Title: TG O-18:0_18:1_20:1

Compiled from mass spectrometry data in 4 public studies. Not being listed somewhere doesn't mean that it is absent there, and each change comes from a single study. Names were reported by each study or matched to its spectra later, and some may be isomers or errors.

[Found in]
- right ventricle (Ovis aries) | 2 studies
- whole body (Haemonchus contortus) | 1 study
- liver (Mus musculus) | 1 study
- liver tumor (Mus musculus) | 1 study